Proteins of FACS-sorted round spermatids from adult wild-type mouse testis (rows 1–403 of 5242)

Round spermatids were sorted by flow cytometry, using Hoechst DNA staining and a viability dye, from enzymatically dissociated testes of 8-week-old wild-type mice. These mice were the controls in a study of UAF1, a cofactor that activates the deubiquitinase USP1, which was deleted in premeiotic germ cells to examine its role in spermiogenesis. Round spermatids are haploid cells that have just finished meiosis and are about to remodel into elongated sperm.

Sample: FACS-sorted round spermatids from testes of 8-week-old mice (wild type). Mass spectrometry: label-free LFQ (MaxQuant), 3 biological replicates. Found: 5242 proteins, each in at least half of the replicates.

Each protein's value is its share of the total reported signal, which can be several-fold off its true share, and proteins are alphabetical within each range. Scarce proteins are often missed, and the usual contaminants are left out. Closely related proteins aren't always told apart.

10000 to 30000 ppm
Histone H2A.J (H2aj).

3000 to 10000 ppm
Actin, cytoplasmic 2 (Actg1); Acylphosphatase-1 (Acyp1); Calmodulin-3 (Calm3/Calm2/Calm1); Calreticulin (Calr); Elongation factor 1-alpha 1 (Eef1a1); Histone H2B type 1-A (H2bc1); Histone H3.3 (H3-3a/H3c2/H3c1/…); Histone H4 (H4c1); Heterogeneous nuclear ribonucleoproteins A2/B1 (Hnrnpa2b1); Heat shock protein HSP 90-alpha (Hsp90aa1); Heat shock protein HSP 90-beta (Hsp90ab1); Endoplasmin (Hsp90b1); Heat shock-related 70 kDa protein 2 (Hspa2); Endoplasmic reticulum chaperone BiP (Hspa5); L-lactate dehydrogenase C chain (Ldhc); Pyruvate dehydrogenase E1 component subunit beta, mitochondrial (Pdhb); Protein disulfide-isomerase A3 (Pdia3); Phosphatidylethanolamine-binding protein 1 (Pebp1); Pyruvate kinase PKM (Pkm); Peptidyl-prolyl cis-trans isomerase A (Ppia).
Ubiquitin-ribosomal protein eS31 fusion protein (Rps27a/Ubb/Ubc); Thymosin beta-10 (Tmsb10); Tubulin alpha-3 chain (Tuba3a); Tubulin beta-4B chain (Tubb4b); Y-box-binding protein 2 (Ybx2); Y-box-binding protein 3 (Ybx3); 14-3-3 protein epsilon (Ywhae); 14-3-3 protein zeta/delta (Ywhaz).

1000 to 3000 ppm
Acrosin-binding protein (Acrbp); Actin-like protein 7B (Actl7b); ATPase family gene 2 protein homolog A (Afg2a); Aldo-keto reductase family 1 member B1 (Akr1b1); ADP-ribosylation factor 5 (Arf5); ADP-ribosylation factor-like protein 3 (Arl3); Isoaspartyl peptidase/L-asparaginase (Asrgl1); ATP synthase F(1) complex subunit alpha, mitochondrial (Atp5f1a); ATP synthase F(1) complex catalytic subunit beta, mitochondrial (Atp5f1b); Barrier-to-autointegration factor (Banf1); Calnexin (Canx); T-complex protein 1 subunit beta (Cct2); T-complex protein 1 subunit gamma (Cct3); T-complex protein 1 subunit delta (Cct4); T-complex protein 1 subunit epsilon (Cct5); T-complex protein 1 subunit zeta (Cct6a); T-complex protein 1 subunit eta (Cct7); T-complex protein 1 subunit theta (Cct8); Cilia- and flagella-associated protein 36 (Cfap36); Cofilin-1 (Cfl1); Calmegin (Clgn); Cytochrome c oxidase subunit 4 isoform 1, mitochondrial (Cox4i1); Cytochrome c oxidase subunit 5A, mitochondrial (Cox5a); Cytochrome c oxidase subunit 6A1, mitochondrial (Cox6a1); Cytochrome c oxidase subunit 6B2 (Cox6b2).
Protein disulfide isomerase Creld2 (Creld2); Crooked neck-like protein 1 (Crnkl1); Citrate synthase, mitochondrial (Cs); Cytochrome c, testis-specific (Cyct); Aspartate--tRNA ligase, cytoplasmic (Dars1); DAZ-associated protein 1 (Dazap1); D-dopachrome decarboxylase (Ddt); ATP-dependent RNA helicase DDX39A (Ddx39a); ATP-dependent RNA helicase DDX4 (Ddx4); Probable ATP-dependent RNA helicase DDX5 (Ddx5); Diablo IAP-binding mitochondrial protein (Diablo); Dihydrolipoyllysine-residue acetyltransferase component of pyruvate dehydrogenase complex, mitochondrial (Dlat); Aspartyl aminopeptidase (Dnpep); Dynein light chain 1, cytoplasmic (Dynll1); Elongation factor 1-gamma (Eef1g); Eukaryotic initiation factor 4A-I (Eif4a1); Enhancer of rudimentary homolog (Erh); RNA-binding protein EWS (Ewsr1); Fatty acid-binding protein 9 (Fabp9); Fructose-1,6-bisphosphatase 1 (Fbp1); Peptidyl-prolyl cis-trans isomerase FKBP1A (Fkbp1a); Glyceraldehyde-3-phosphate dehydrogenase (Gapdh); G kinase-anchoring protein 1 (Gkap1); Beta-galactosidase (Glb1); Phospholipid hydroperoxide glutathione peroxidase GPX4 (Gpx4).
Glutathione S-transferase Mu 2 (Gstm2); Glutathione S-transferase Mu 5 (Gstm5); Histone H1.1 (H1-1); Histone H1.2 (H1-2); Histone H1t (H1-6); Hydroxyacylglutathione hydrolase, mitochondrial (Hagh); Adenosine 5'-monophosphoramidase HINT1 (Hint1); Histone H2B type 1-P (Hist1h2bp/H2bc4/H2bc18/…); High mobility group protein B2 (Hmgb2); Heterogeneous nuclear ribonucleoprotein A3 (Hnrnpa3); Heterogeneous nuclear ribonucleoprotein D0 (Hnrnpd); Heterogeneous nuclear ribonucleoprotein F (Hnrnpf); Heterogeneous nuclear ribonucleoprotein H (Hnrnph1); Heterogeneous nuclear ribonucleoprotein K (Hnrnpk); Heterogeneous nuclear ribonucleoprotein L (Hnrnpl); Heterogeneous nuclear ribonucleoprotein M (Hnrnpm); Heterogeneous nuclear ribonucleoprotein U (Hnrnpu); Protein Hook homolog 3 (Hook3); Heat shock factor-binding protein 1 (Hsbp1); Heat shock 70 kDa protein 4L (Hspa4l); Heat shock cognate 71 kDa protein (Hspa8); Hypoxia up-regulated protein 1 (Hyou1); Importin-5 (Ipo5); Inositol-3-phosphate synthase 1 (Isyna1); Kinesin-like protein KIF11 (Kif11).
Glutathione S-transferase LANCL1 (Lancl1); L-lactate dehydrogenase A chain (Ldha); Leucine zipper transcription factor-like protein 1 (Lztfl1); Matrin-3 (Matr3); Malate dehydrogenase, mitochondrial (Mdh2); NADP-dependent malic enzyme (Me1); Mannose-6-phosphate isomerase (Mpi); Mitochondrial carrier homolog 2 (Mtch2); Cytochrome c oxidase subunit 2 (Mtco2); Nucleosome assembly protein 1-like 1 (Nap1l1); Nuclear autoantigenic sperm protein (Nasp); Nucleoside diphosphate kinase B (Nme2); Normal mucosa of esophagus-specific gene 1 protein (Nmes1); Nucleophosmin (Npm1); Polyadenylate-binding protein 1 (Pabpc1); Parkinson disease protein 7 homolog (Park7); Poly(rC)-binding protein 1 (Pcbp1); Poly(rC)-binding protein 2 (Pcbp2); Protein-L-isoaspartate(D-aspartate) O-methyltransferase (Pcmt1); Pyruvate dehydrogenase E1 component subunit alpha, testis-specific form, mitochondrial (Pdha2); Protein disulfide-isomerase A6 (Pdia6); Profilin-1 (Pfn1); Phosphoglycerate mutase 2 (Pgam2); Glycerol-3-phosphate phosphatase (Pgp); Piwi-like protein 1 (Piwil1).
Serine/threonine-protein phosphatase PP1-gamma catalytic subunit (Ppp1cc); Peroxiredoxin-1 (Prdx1); PC4 and SFRS1-interacting protein (Psip1); 26S proteasome regulatory subunit 7 (Psmc2); Paraspeckle component 1 (Pspc1); Prostaglandin E synthase 3 (Ptges3); Prothymosin alpha (Ptma); Ras-related protein Rab-6A (Rab6a/Rab6b); Ras-associating and dilute domain-containing protein (Radil); GTP-binding nuclear protein Ran (Ran); RB1-inducible coiled-coil protein 1 (Rb1cc1); Large ribosomal subunit protein uL14 (Rpl23); Large ribosomal subunit protein P1 (Rplp1); Large ribosomal subunit protein P2 (Rplp2); Dolichyl-diphosphooligosaccharide--protein glycosyltransferase subunit 2 (Rpn2); Radial spoke head 1 homolog (Rsph1); Splicing factor, proline- and glutamine-rich (Sfpq); Testicular spindle-associated protein SHCBP1L (Shcbp1l); ADP/ATP translocase 4 (Slc25a31); Solute carrier family 2, facilitated glucose transporter member 3 (Slc2a3); Small nuclear ribonucleoprotein Sm D2 (Snrpd2); Superoxide dismutase [Cu-Zn] (Sod1); Serine protease inhibitor Kazal-type 2 (Spink2); Serine/arginine-rich splicing factor 2 (Srsf2); Serine/arginine-rich splicing factor 7 (Srsf7).
Stress-induced-phosphoprotein 1 (Stip1); Stathmin (Stmn1); Succinate--CoA ligase [ADP-forming] subunit beta, mitochondrial (Sucla2); Succinate--CoA ligase [ADP/GDP-forming] subunit alpha, mitochondrial (Suclg1); Small ubiquitin-related modifier 2 (Sumo2); T-complex protein 1 subunit alpha (Tcp1); Triokinase/FMN cyclase (Tkfc); Transcription intermediary factor 1-beta (Trim28); Tubulin beta-5 chain (Tubb5); Ubiquitin-conjugating enzyme E2 L3 (Ube2l3); Ubiquitin-conjugating enzyme E2 N (Ube2n); Ubiquitin carboxyl-terminal hydrolase isozyme L1 (Uchl1); Cytochrome b-c1 complex subunit 2, mitochondrial (Uqcrc2); Ubiquitin carboxyl-terminal hydrolase 7 (Usp7); Vesicle-associated membrane protein-associated protein A (Vapa); Transitional endoplasmic reticulum ATPase (Vcp); Non-selective voltage-gated ion channel VDAC2 (Vdac2); Non-selective voltage-gated ion channel VDAC3 (Vdac3); Vacuolar protein sorting-associated protein 16 homolog (Vps16); 14-3-3 protein theta (Ywhaq).

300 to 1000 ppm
Acetyl-CoA acetyltransferase, mitochondrial (Acat1); Aconitate hydratase, mitochondrial (Aco2); Cytosolic acyl coenzyme A thioester hydrolase (Acot7); Acrosomal protein SP-10 (Acrv1); Alpha-centractin (Actr1a); Adipose-secreted signaling protein (Adissp); Adenylosuccinate lyase (Adsl); Adenylate kinase 2, mitochondrial (Ak2); Retinal dehydrogenase 2 (Aldh1a2); Fructose-bisphosphate aldolase A (Aldoa); Annexin A2 (Anxa2); Apoptosis inhibitor 5 (Api5); ADP-ribosylation factor 1 (Arf1/Arf3); Rho GDP-dissociation inhibitor 1 (Arhgdia); Damage-control phosphatase ARMT1 (Armt1); Sarcoplasmic/endoplasmic reticulum calcium ATPase 2 (Atp2a2); ATP synthase F(0) complex subunit g, mitochondrial (Atp5mg); ATP synthase peripheral stalk subunit OSCP, mitochondrial (Atp5po); eIF5-mimic protein 1 (Bzw2); Calcium-binding and spermatid-specific protein 1 (Cabs1); Calcyclin-binding protein (Cacybp); Cullin-associated NEDD8-dissociated protein 1 (Cand1); Adenylyl cyclase-associated protein 1 (Cap1); Protein chibby homolog 2 (Cby2); Ubiquitin-conjugating enzyme E2 R1 (Cdc34); Centromere protein V (Cenpv); Anamorsin (Ciapin1).
Cold-inducible RNA-binding protein (Cirbp); Clathrin heavy chain 1 (Cltc); Cytochrome c oxidase subunit 5B, mitochondrial (Cox5b); Cytochrome c oxidase subunit 7A2, mitochondrial (Cox7a2); Cytochrome c oxidase subunit 7C, mitochondrial (Cox7c); Carnitine O-acetyltransferase (Crat); Exportin-2 (Cse1l); Acyl-CoA-binding protein (Dbi); Diazepam-binding inhibitor-like 5 (Dbil5); Dynactin subunit 2 (Dctn2); Dolichyl-diphosphooligosaccharide--protein glycosyltransferase 48 kDa subunit (Ddost); ATP-dependent RNA helicase A (Dhx9); Dihydrolipoyl dehydrogenase, mitochondrial (Dld); Doublesex- and mab-3-related transcription factor B1 (Dmrtb1); DnaJ homolog subfamily B member 11 (Dnajb11); Axonemal dynein light intermediate polypeptide 1 (Dnali1); Protein Dr1 (Dr1); Cytoplasmic dynein 1 light intermediate chain 2 (Dync1li2); Cytoplasmic dynein 2 heavy chain 1 (Dync2h1); Dynein light chain Tctex-type protein 2B (Dynlt2b); Elongation factor 1-beta (Eef1b); Elongation factor 1-delta (Eef1d); Elongation factor 2 (Eef2); Eukaryotic translation initiation factor 1b (Eif1b); Eukaryotic translation initiation factor 3 subunit H (Eif3h); Eukaryotic translation initiation factor 5A-1 (Eif5a); ELAV-like protein 1 (Elavl1).
Elongin-B (Elob); Elongin-C (Eloc); Alpha-enolase (Eno1); Erlin-2 (Erlin2); Endoplasmic reticulum resident protein 29 (Erp29); Protein FAM118B (Fam118b); Peptidyl-prolyl cis-trans isomerase FKBP4 (Fkbp4); RNA-binding protein FUS (Fus); RNA-binding protein FXR1 (Fxr1); GDP-L-fucose synthase (Gfus); Glycerol kinase 2 (Gk2); Glomulin (Glmn); Glutaredoxin-3 (Glrx3); GMP synthase [glutamine-hydrolyzing] (Gmps); Glucose-6-phosphate isomerase (Gpi); Glutathione S-transferase Mu 1 (Gstm1); Histone H2A.V (H2az2/H2az1); Trifunctional enzyme subunit alpha, mitochondrial (Hadha); Hemoglobin subunit beta-1 (Hbb-b1); Hepatoma-derived growth factor (Hdgf); High mobility group protein B1 (Hmgb1); Heme oxygenase 2 (Hmox2); Heterogeneous nuclear ribonucleoprotein A0 (Hnrnpa0); Heterogeneous nuclear ribonucleoprotein A/B (Hnrnpab); Heterogeneous nuclear ribonucleoproteins C1/C2 (Hnrnpc); Heterogeneous nuclear ribonucleoprotein D-like (Hnrnpdl); Heterogeneous nuclear ribonucleoprotein L-like (Hnrnpll).
Heat shock 70 kDa protein 4 (Hspa4); Stress-70 protein, mitochondrial (Hspa9); 60 kDa heat shock protein, mitochondrial (Hspd1); 10 kDa heat shock protein, mitochondrial (Hspe1); Isoamyl acetate-hydrolyzing esterase 1 homolog (Iah1); Interleukin enhancer-binding factor 2 (Ilf2); Interleukin enhancer-binding factor 3 (Ilf3); MICOS complex subunit Mic60 (Immt); Importin-4 (Ipo4); Isochorismatase domain-containing protein 2A (Isoc2a); Inosine triphosphate pyrophosphatase (Itpa); Jupiter microtubule associated homolog 1 (Jpt1); KH domain-containing, RNA-binding, signal transduction-associated protein 1 (Khdrbs1); Importin subunit alpha-1 (Kpna2); LanC-like protein 2 (Lancl2); Galectin-1 (Lgals1); Lipase maturation factor 1 (Lmf1); Leucine-rich repeat-containing protein 46 (Lrrc46); Cell growth-regulating nucleolar protein (Lyar); Mesencephalic astrocyte-derived neurotrophic factor (Manf); Meiosis-expressed gene 1 protein (Meig1); Methionine aminopeptidase 2 (Metap2); Macrophage migration inhibitory factor (Mif); MIF4G domain-containing protein (Mif4gd); Metallothionein-2 (Mt2); Phosphatidylinositol-3,5-bisphosphate 3-phosphatase MTMR2 (Mtmr2); Myotrophin (Mtpn).
Nascent polypeptide-associated complex subunit alpha (Naca); Nucleosome assembly protein 1-like 4 (Nap1l4); Nucleolin (Ncl); Nuclear migration protein nudC (Nudc); Protein disulfide-isomerase (P4hb); Proliferation-associated protein 2G4 (Pa2g4); Platelet-activating factor acetylhydrolase IB subunit beta (Pafah1b1); Platelet-activating factor acetylhydrolase IB subunit alpha2 (Pafah1b2); Protein PBDC1 (Pbdc1); Lymphokine-activated killer T-cell-originated protein kinase (Pbk); Phosphatidylethanolamine-binding protein 2 (Pbp2); Programmed cell death protein 5 (Pdcd5); Protein disulfide-isomerase A4 (Pdia4); Protein disulfide-isomerase-like protein of the testis (Pdilt); ATP-dependent 6-phosphofructokinase, platelet type (Pfkp); Phosphoglycerate mutase 1 (Pgam1); Phosphoglycerate kinase 2 (Pgk2); Membrane-associated progesterone receptor component 1 (Pgrmc1); 14 kDa phosphohistidine phosphatase (Phpt1); Protein phosphatase 1G (Ppm1g); Palmitoyl-protein thioesterase 1 (Ppt1); Peroxiredoxin-4 (Prdx4); cAMP-dependent protein kinase type I-alpha regulatory subunit (Prkar1a); Protein arginine N-methyltransferase 5 (Prmt5); Pre-mRNA-processing factor 19 (Prpf19); Testisin (Prss21); Proteasome subunit alpha type-1 (Psma1).
Proteasome subunit alpha type-5 (Psma5); Proteasome subunit alpha type-6 (Psma6); Proteasome subunit alpha type-8 (Psma8); Proteasome subunit beta type-1 (Psmb1); Proteasome subunit beta type-2 (Psmb2); Proteasome subunit beta type-3 (Psmb3); Proteasome subunit beta type-5 (Psmb5); Proteasome subunit beta type-6 (Psmb6); 26S proteasome regulatory subunit 6A (Psmc3); 26S proteasome regulatory subunit 10B (Psmc6); Polypyrimidine tract-binding protein 2 (Ptbp2); Serine/threonine-protein phosphatase 2A activator (Ptpa); Ras-related protein Rab-11B (Rab11b); Ras-related protein Rab-1A (Rab1a); Ras-related protein Rab-1B (Rab1b); Ras-related protein Rab-2A (Rab2a); Small ribosomal subunit protein RACK1 (Rack1); Ran-specific GTPase-activating protein (Ranbp1); Ran-binding protein 17 (Ranbp17); Ropporin-1-like protein (Ropn1l); Replication protein A 14 kDa subunit (Rpa3); Large ribosomal subunit protein uL5 (Rpl11); Large ribosomal subunit protein uL11 (Rpl12); Large ribosomal subunit protein uL23 (Rpl23a); Large ribosomal subunit protein uL15 (Rpl27a); Large ribosomal subunit protein uL3 (Rpl3); Large ribosomal subunit protein eL30 (Rpl30).
Large ribosomal subunit protein eL31 (Rpl31); Large ribosomal subunit protein eL32 (Rpl32); Large ribosomal subunit protein uL4 (Rpl4); Large ribosomal subunit protein uL18 (Rpl5); Large ribosomal subunit protein uL2 (Rpl8); Large ribosomal subunit protein uL10 (Rplp0); Dolichyl-diphosphooligosaccharide--protein glycosyltransferase subunit 1 (Rpn1); Small ribosomal subunit protein eS12 (Rps12); Small ribosomal subunit protein uS11 (Rps14); Small ribosomal subunit protein uS19 (Rps15); Small ribosomal subunit protein uS13 (Rps18); Small ribosomal subunit protein uS5 (Rps2); Small ribosomal subunit protein uS10 (Rps20); Small ribosomal subunit protein eS24 (Rps24); Small ribosomal subunit protein eS25 (Rps25); Small ribosomal subunit protein uS3 (Rps3); Small ribosomal subunit protein eS1 (Rps3a); Small ribosomal subunit protein uS7 (Rps5); Small ribosomal subunit protein eS6 (Rps6); Small ribosomal subunit protein eS7 (Rps7); Small ribosomal subunit protein uS2 (Rpsa); RNA-splicing ligase RtcB homolog (Rtcb); RuvB-like 1 (Ruvbl1); Scaffold attachment factor B1 (Safb); Saccharopine dehydrogenase-like oxidoreductase (Sccpdh); Succinate dehydrogenase [ubiquinone] flavoprotein subunit, mitochondrial (Sdha); Vesicle-trafficking protein SEC22b (Sec22b).
Selenide, water dikinase 2 (Sephs2); S-phase kinase-associated protein 1 (Skp1); Small nuclear ribonucleoprotein Sm D3 (Snrpd3); Small nuclear ribonucleoprotein E (Snrpe); Superoxide dismutase [Mn], mitochondrial (Sod2); Sorbitol dehydrogenase (Sord); Sperm surface protein Sp17 (Spa17); Serine/arginine-rich splicing factor 1 (Srsf1); Serine/arginine-rich splicing factor 3 (Srsf3); Serine/arginine-rich splicing factor 5 (Srsf5); Hsc70-interacting protein (St13); Serine-threonine kinase receptor-associated protein (Strap); Activated RNA polymerase II transcriptional coactivator p15 (Sub1); Protein SGT1 homolog (Sugt1); TAR DNA-binding protein 43 (Tardbp); Tubulin-folding cofactor B (Tbcb); Tudor domain-containing protein 6 (Tdrd6); Testis-expressed protein 101 (Tex101); Thimet oligopeptidase (Thop1); Sigma intracellular receptor 2 (Tmem97); Nuclear transition protein 2 (Tnp2); Mitochondrial import receptor subunit TOM34 (Tomm34); Tripeptidyl-peptidase 2 (Tpp2); Translationally-controlled tumor protein (Tpt1); Testis-specific gene A8 protein (Tsga8); Translin (Tsn); Tubulin alpha-1C chain (Tuba1c).
Ubiquitin-like modifier-activating enzyme 1 (Uba1); SUMO-activating enzyme subunit 2 (Uba2); Ubiquitin-conjugating enzyme E2 D2 (Ube2d2/Ube2d3/Ube2d1/…); SUMO-conjugating enzyme UBC9 (Ube2i); Ubiquitin-conjugating enzyme E2 variant 2 (Ube2v2); Ubiquitin carboxyl-terminal hydrolase isozyme L3 (Uchl3/Uchl4); Cytochrome b-c1 complex subunit 9 (Uqcr10); Cytochrome b-c1 complex subunit 1, mitochondrial (Uqcrc1); Cytochrome b-c1 complex subunit 6, mitochondrial (Uqcrh); Ubiquitin carboxyl-terminal hydrolase 5 (Usp5); Vesicle-associated membrane protein 3 (Vamp3); Vimentin (Vim); Y-box-binding protein 1 (Ybx1).

Germ-cell-specific isoforms are prominent near the top, including the testis chaperone HSPA2, lactate dehydrogenase C, the testis-specific histone H1t, the RNA-binding protein YBX2, calmegin and FABP9. Values are each protein's share of the summed intensity, not absolute amounts. Sorted populations can carry some neighbouring germ cell stages, so low-ranked proteins may partly come from other cell types.